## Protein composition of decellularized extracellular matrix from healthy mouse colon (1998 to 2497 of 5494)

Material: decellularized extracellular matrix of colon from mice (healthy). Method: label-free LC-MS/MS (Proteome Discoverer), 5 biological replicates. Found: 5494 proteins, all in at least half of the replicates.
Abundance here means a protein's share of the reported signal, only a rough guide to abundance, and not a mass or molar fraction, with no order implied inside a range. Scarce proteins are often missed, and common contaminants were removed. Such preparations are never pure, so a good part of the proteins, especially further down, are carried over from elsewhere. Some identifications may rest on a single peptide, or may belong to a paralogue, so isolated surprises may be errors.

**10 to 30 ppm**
gene name	usual location
Ablim3	cytoplasm
Acadl	mitochondrion
Acbd5	peroxisome
Adamdec1	secreted
Aimp2	cytoplasm and cytosol
Anapc1	
Anapc11	cytoplasm and nucleus
Ankmy2	cell projection and cilium
Anp32a	nucleus and cytoplasm
Arglu1	nucleus and chromosome
Arl3	Golgi and cytoplasm
Arvcf	cell junction and adherens junction
Atp2b1	cell membrane and basolateral cell membrane
B2m	secreted
C1qb	secreted and cell surface
C1qbp	mitochondrion and nucleus
C1ra	secreted and cell surface
Calu	endoplasmic reticulum and Golgi
Carf	nucleus
Cbr2	mitochondrion
Cct5	cytoplasm and cytoskeleton
Cdk5rap2	cytoplasm and cytoskeleton
Cers6	endoplasmic reticulum
Chd8	nucleus
Chmp5	cytoplasm and cytosol
Cndp2	cytoplasm
Colec12	membrane
Commd3	cytoplasm and nucleus
Coro1b	cytoplasm and cytoskeleton
Cpap	cytoplasm and cytoskeleton
Cpt1a	mitochondrion
Ctnnbl1	nucleus
Ctr9	nucleus
Cyp2d26	endoplasmic reticulum and microsome membrane
Cyth3	cytoplasm and cytosol
Dcaf5	
Ddx25	cytoplasm and nucleus
Ddx46	nucleus and cajal body
Dennd2b	cytoplasm and cell cortex
Dhx58	cytoplasm
Dmpk	sarcoplasmic reticulum membrane and cell membrane
Dpf2	nucleus and cytoplasm
Efr3a	cell membrane and cytoplasm
Elf2	nucleus
Emg1	nucleus and nucleolus
Eml1	cytoplasm and perinuclear region
Erlec1	endoplasmic reticulum
Ewsr1	nucleus and cytoplasm
Fads2	endoplasmic reticulum
Fam76b	nucleus
Fam98b	nucleus and cytoplasm
Fmnl3	cytoplasm and cell membrane
Frg1	nucleus and cajal body
Fth1	cytoplasm and cytoplasmic vesicle
Fyn	cytoplasm and nucleus
Fyttd1	nucleus and nucleoplasm
Gbp2	cytoplasmic vesicle membrane and Golgi
Gja1	cell membrane and cell junction
Gmeb2	nucleus and cytoplasm
Gpd2	mitochondrion
Gpr15lg	secreted
Grk6	membrane
Gsdmc2	cytoplasm and cytosol
Gstz1	cytoplasm
Gtpbp3	mitochondrion
Hic1	nucleus
Hk3	
Hmgcs1	cytoplasm
Hyou1	endoplasmic reticulum
Ikzf1	nucleus and cytoplasm
Inpp5d	cytoplasm and cell membrane
Irf2bp2	cytoplasm and nucleus
Irs2	cytoplasm and cytosol
Itih4	secreted
Itpk1	
Itpr2	endoplasmic reticulum and cytoplasmic vesicle
Jph2	cell membrane and sarcoplasmic reticulum membrane
Kars1	cytoplasm and cytosol
Kif22	nucleus and cytoplasm
Klhl22	cytoplasm and cytosol
Klhl9	
Kpna6	cytoplasm
Kri1	
Lcp1	cytoplasm and cytoskeleton
Lgr6	cell membrane
Lrch2	
Lrch4	cell membrane
Lrrc59	microsome membrane and endoplasmic reticulum
Ltn1	cytoplasm and cytosol
Luc7l	
Manf	secreted and endoplasmic reticulum
Map4	cytoplasm and cytoskeleton
Mapkbp1	cytoplasm and nucleus
Mat2b	
Maz	nucleus
Mcm2	nucleus and chromosome
Mcu	mitochondrion
Mocs3	cytoplasm and cytosol
Mpst	cytoplasm and mitochondrion
Mrpl2	mitochondrion
Mrps21	mitochondrion
Myo10	cytoplasm and cytosol
Myo5b	cytoplasm
Nacad	cytoplasm and nucleus
Naga	lysosome
Nhsl2	
Niban2	cytoplasm and cytosol
Nmd3	cytoplasm and nucleus
Notch2	cell membrane and nucleus
Nr2f2	nucleus
Nrf1	nucleus
Nubpl	mitochondrion
Nudcd2	chromosome and centromere
Osmr	membrane
Otub2	
Oxsr1	cytoplasm
P01644	
P01723	
P01725	
Palm	cell membrane and cell projection
Pamr1	secreted
Pcyt1a	cytoplasm and cytosol
Pdia3	endoplasmic reticulum and melanosome
Pdp1	mitochondrion
Pef1	cytoplasm and endoplasmic reticulum
Pgrmc2	membrane and nucleus
Phgdh	
Pik3ap1	cytoplasm and cell membrane
Pik3c2a	cell membrane and cytoplasmic vesicle
Plekhf2	early endosome membrane and endoplasmic reticulum
Plxnb2	cell membrane
Pmpcb	mitochondrion
Podnl1	secreted and extracellular space
Ppip5k2	cytoplasm and cytosol
Prdx2	cytoplasm
Prpf19	nucleus and nucleoplasm
Prpf38a	nucleus
Ptpn14	cytoplasm and cytoskeleton
Ptpn2	endoplasmic reticulum and nucleus
Q8C3W1	cytoplasm
Qrich1	nucleus and cytoplasm
Rab3c	cell membrane
Rcbtb2	cytoplasmic vesicle and secretory vesicle
Rftn2	cell membrane
Rhbdf2	endoplasmic reticulum
Rhoj	cell membrane
Ric8a	cytoplasm and cell cortex
Riok3	cytoplasm
Ror2	cell membrane
Rpap1	nucleus
Rpl39	cytoplasm
Rps6kb2	cytoplasm and nucleus
Sbno2	
Sdcbp	cell junction and focal adhesion
Sdha	mitochondrion
Sec13	cytoplasmic vesicle and copii-coated vesicle membrane
Selenbp1	nucleus and cytoplasm
Serpina1d	secreted
Serpina3k	secreted
Sf3b1	nucleus
Sh3bp4	membrane and clathrin-coated pit
Shc1	cytoplasm and cell junction
Slc9a8	Golgi and endosome
Smndc1	nucleus and cajal body
Smu1	cytoplasm and nucleus
Smyd3	cytoplasm and nucleus
Snip1	nucleus
Snrpd1	cytoplasm and cytosol
Snx17	cytoplasm and early endosome
Snx21	cytoplasmic vesicle membrane and early endosome membrane
Snx5	endosome and early endosome
Spata13	cytoplasm and cell projection
Spats2l	cytoplasm and nucleus
Speg	nucleus
Spon1	secreted and extracellular space
Ssrp1	nucleus and chromosome
Stard13	cytoplasm and membrane
Stbd1	preautophagosomal structure membrane and endoplasmic reticulum
Strn	cytoplasm and membrane
Stt3b	endoplasmic reticulum
Supt16h	nucleus and chromosome
Sympk	cytoplasm and cytoskeleton
Synpo	cytoplasm and cytoskeleton
Tab1	cytoplasm and cytosol
Tamm41	mitochondrion
Tars1	cytoplasm
Tcerg1	nucleus
Tjp1	cell membrane and cell junction
Tnfaip3	cytoplasm and nucleus
Tnks1bp1	nucleus and cytoplasm
Traf1	cytoplasm
Traf3	cytoplasm and endosome
Trim12a	cytoplasm
Trim21	cytoplasm and cytoplasmic vesicle
Trim62	cytoplasm
Tubgcp3	cytoplasm and cytoskeleton
Tut4	nucleus and cytoplasm
U2af2	nucleus
Unc93b1	endoplasmic reticulum and endosome
Utp11	nucleus and nucleolus
Utp20	nucleus and nucleolus
Vkorc1	endoplasmic reticulum
Vps13c	mitochondrion and lipid droplet
Wdfy2	endosome and early endosome
Yme1l1	mitochondrion
Zc3hc1	nucleus
Zfp36l2	nucleus and cytoplasm
Zfyve1	Golgi and endoplasmic reticulum
Zwint	nucleus and chromosome

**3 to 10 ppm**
gene	usual location
Abcb7	mitochondrion
Abcc9	membrane
Abl2	cytoplasm and cytoskeleton
Acot11	mitochondrion and cytoplasm
Acsl3	mitochondrion and peroxisome
Actr1a	cytoplasm and cytoskeleton
Adamts1	secreted and extracellular space
Add3	cytoplasm and cytoskeleton
Adprh	
Afap1l1	cytoplasm and cell projection
Akna	cytoplasm and cytoskeleton
Akr1a1	cytoplasm and cytosol
Anks1a	cytoplasm and cell projection
Arf2	Golgi
Arhgap12	
Arhgef7	cell junction and focal adhesion
Arid4a	nucleus
Arid5b	nucleus
Arl14ep	cytoplasm
Armc10	endoplasmic reticulum and mitochondrion
Armc8	nucleus and cytoplasm
Atg2a	preautophagosomal structure membrane and lipid droplet
Atl2	endoplasmic reticulum
Atp5mf	mitochondrion
Atxn2l	membrane and cytoplasm
Baz1a	nucleus
Bcas3	nucleus and cytoplasm
Bcr	postsynaptic density and cell projection
Bspry	cytoplasm and membrane
C1qtnf7	secreted
Calcoco1	cytoplasm and nucleus
Carm1	nucleus and cytoplasm
Cbr3	cytoplasm
Ccar1	cytoplasm and perinuclear region
Cdc42ep1	endomembrane system and cytoplasm
Cdc5l	nucleus and cytoplasm
Cdh5	cell junction and adherens junction
Cdipt	endoplasmic reticulum and cell membrane
Cdk5rap3	endoplasmic reticulum and cytoplasm
Cela1	secreted
Cenpc	nucleus and chromosome
Cep131	cytoplasm and cytoskeleton
Chmp1b2	cytoplasm and cytosol
Clasp1	cytoplasm and cytoskeleton
Clcn7	lysosome
Clk3	nucleus and cytoplasm
Copg2	cytoplasm and cytosol
Coq8b	mitochondrion and cytoplasm
Coro1a	cytoplasm and cytoskeleton
Cp	secreted
Cpeb4	cytoplasm and cell projection
Cpne3	nucleus and cytoplasm
Cpsf4	nucleus
Cpt2	mitochondrion
Crybg3	
Csnk2a1	nucleus
Csnk2b	nucleus
Ctc1	nucleus and chromosome
Ctu1	cytoplasm
Cul3	nucleus and Golgi
Cyp51a1	endoplasmic reticulum and microsome membrane
Dbt	mitochondrion
Ddx39b	nucleus and cytoplasm
Decr1	mitochondrion
Dgkh	cytoplasm and cell membrane
Diaph2	
Dlc1	cytoplasm and cell junction
Dmac2l	mitochondrion
Dmbt1	secreted and cytoplasmic vesicle
Dnajb6	cytoplasm and perinuclear region
Dnajc2	nucleus and cytoplasm
Dnajc3	endoplasmic reticulum
Dnttip1	nucleus
Dvl2	cell membrane and cytoplasm
Dync1li1	cytoplasm and chromosome
Ecpas	endoplasmic reticulum and endosome
Efl1	
Ehmt2	nucleus and chromosome
Eif3k	nucleus and cytoplasm
Eif5	cytoplasm
Eif6	cytoplasm and nucleus
Elane	
Endod1	secreted
Ep400	nucleus
Epcam	lateral cell membrane and cell junction
Eps15l1	cell membrane and nucleus
Exoc7	cytoplasm and cytosol
Fahd2a	mitochondrion
Fasn	cytoplasm and melanosome
Fbxl22	cytoplasm and myofibril
Fbxo45	secreted and postsynaptic cell membrane
Frmd4a	cytoplasm and cytoskeleton
Galk2	
Gem	cell membrane
Gfpt2	
Gfus	
Gga2	Golgi and endosome membrane
Gigyf1	
Glrx3	cytoplasm and cytosol
Glrx5	mitochondrion
Gorasp2	Golgi and endoplasmic reticulum
Gpsm3	cytoplasm
Gstt3	cytoplasm
Gtf3c2	nucleus
H2ac21	nucleus and chromosome
Hcfc2	cytoplasm and nucleus
Herc4	cytoplasm and cytosol
Hmox2	microsome membrane and endoplasmic reticulum
Hpgds	cytoplasm
Hsd17b12	endoplasmic reticulum
Hycc1	cytoplasm and cytosol
Iars2	mitochondrion
Igf1r	cell membrane
Ighg1	cell membrane
Igkv5-48	
Iglc2	
Iigp1	cytoplasm and nucleus
Il16	secreted and cytoplasm
Kank3	
Kbtbd11	
Kcnab2	cytoplasm and membrane
Kctd10	nucleus
Kif21a	cytoplasm and cytoskeleton
Kif4	nucleus and chromosome
Kti12	
Lck	cell membrane and cytoplasm
Lcp2	cytoplasm
Loxl4	secreted and extracellular space
Lrba	cell membrane and endoplasmic reticulum
Lsp1	cell membrane
Ltbp2	secreted and extracellular space
Lyz2	secreted
Magt1	cell membrane and endoplasmic reticulum
Maoa	mitochondrion
Map1b	cytoplasm and cytoskeleton
Mbnl3	nucleus and cytoplasm
Mipep	mitochondrion
Mkrn3	nucleus
Mlec	endoplasmic reticulum
Mmrn2	secreted and extracellular space
Mrpl11	mitochondrion
Mrpl28	mitochondrion
Mrpl9	mitochondrion
Mrps12	mitochondrion
Mrtfb	nucleus
Mug1	secreted
Mul1	mitochondrion and peroxisome
Mvk	cytoplasm and peroxisome
Naip2	
Nans	cytoplasm
Nat2	cytoplasm
Ncapg2	nucleus
Nck2	cytoplasm and endoplasmic reticulum
Nckipsd	nucleus
Ndufa6	mitochondrion
Ndufb4	mitochondrion
Ndufs7	mitochondrion
Nek6	cytoplasm and nucleus
Nf1	nucleus and nucleolus
Nfia	nucleus
Nifk	nucleus and nucleolus
Nipbl	nucleus and chromosome
Notch3	cell membrane and nucleus
Nrbf2	nucleus and cytoplasm
Nup214	nucleus and nuclear pore complex
Nup43	chromosome and centromere
Nup88	nucleus and nuclear pore complex
P01843	
Pakap	apical cell membrane
Parp4	cytoplasm and nucleus
Pate4	secreted
Pcmtd1	cytoplasm and membrane
Pde2a	cytoplasm and mitochondrion
Pdhx	mitochondrion
Pdia4	endoplasmic reticulum and melanosome
Phb1	mitochondrion and nucleus
Phrf1	
Pias1	nucleus and pml body
Pigt	endoplasmic reticulum
Pik3cg	cytoplasm and cell membrane
Pip4k2a	cell membrane and nucleus
Pitpnm1	cytoplasm and Golgi
Pitx1	nucleus
Plekha6	
Plekhh2	cytoplasm and cytoskeleton
Pmm2	cytoplasm
Pmvk	cytoplasm and cytosol
Podxl	apical cell membrane and cell projection
Pof1b	cell junction and tight junction
Polr1c	nucleus and cytoplasm
Ppib	endoplasmic reticulum and melanosome
Ppil2	nucleus
Ppp1cc	cytoplasm and nucleus
Psma1	cytoplasm and nucleus
Psma4	cytoplasm and nucleus
Psma6	cytoplasm and nucleus
Psmd5	
Pten	cytoplasm and nucleus
Ptgs1	microsome membrane and endoplasmic reticulum
Ptpn13	cytoplasm and cytoskeleton
Ptpn23	nucleus and cytoplasm
Ptprn2	cytoplasmic vesicle and secretory vesicle membrane
Rab25	cell membrane and cell projection
Rab28	cell membrane and cytoplasm
Rab3a	cytoplasm and cytosol
Ranbp9	cytoplasm and cell membrane
Rap2a	midbody and cell projection
Rbm12b2	
Rbm19	nucleus and nucleolus
Rbm5	nucleus
Rbms1	nucleus
Rcn3	endoplasmic reticulum
Rdh13	mitochondrion
Rgl1	
Rgl2	
Rhod	cell membrane and early endosome
Rictor	cell membrane and endoplasmic reticulum
Ring1	nucleus
Rock1	cytoplasm and cytoskeleton
Rorb	nucleus and nucleoplasm
Rrp12	nucleus and nucleolus
S100a6	nucleus and cytoplasm
Sart1	nucleus
Scaf8	nucleus
Scfd1	cytoplasm and endoplasmic reticulum
Sec63	endoplasmic reticulum
Secisbp2l	
Serpinc1	secreted and extracellular space
Sf1	nucleus
Sharpin	cytoplasm and cytosol
Skap2	cytoplasm
Slc27a1	cell membrane and mitochondrion
Slc27a4	endoplasmic reticulum
Slc3a2	apical cell membrane and cell membrane
Smg9	
Snx1	endosome membrane and Golgi
Snx18	endomembrane system and endosome membrane
Spart	cytoplasm and midbody
Spr	cytoplasm
Srp19	cytoplasm and nucleus
Srpx	
Stk17b	nucleus and cell membrane
Stk3	cytoplasm and nucleus
Stk39	cytoplasm and nucleus
Stoml2	cell membrane and mitochondrion
Tax1bp3	cytoplasm and nucleus
Tbc1d10a	cell projection and microvillus
Tex10	nucleus and nucleolus
Tfeb	nucleus and cytoplasm
Thbs1	secreted and cell surface
Timeless	nucleus and chromosome
Tjp2	cell junction and adherens junction
Tmcc3	endoplasmic reticulum
Tmpo	nucleus and chromosome
Traf6	cytoplasm and cell cortex
Trappc11	Golgi
Txndc5	endoplasmic reticulum
Uba6	
Ubl5	cytoplasm and nucleus
Uck1	
Unc119b	cell projection and cilium
Unc5c	cell membrane and cell surface
Uqcrq	mitochondrion
Usf1	nucleus
Usf2	nucleus
Usp19	endoplasmic reticulum
Usp43	
Usp47	cytoplasm
Usp48	cytoplasm and nucleus
Usp5	cytoplasm and stress granule
Usp7	nucleus and cytoplasm
Vcam1	cell membrane and secreted
Vmac	cytoplasm
Vps41	endosome membrane and late endosome membrane
Vps51	Golgi and recycling endosome
Wtip	cell junction and focal adhesion
Xdh	cytoplasm and peroxisome
Ylpm1	nucleus
Ythdf3	cytoplasm and cytosol
Zfr	nucleus and cytoplasm
Zgpat	nucleus
Zhx2	nucleus
Zmym3	nucleus
Zmynd11	nucleus and chromosome
Znf143	nucleus
Znf207	nucleus and chromosome
Znf281	nucleus
Znf622	cytoplasm and nucleus
Znf672	nucleus
Znrf2	endosome membrane and lysosome
Zrsr2-ps1	nucleus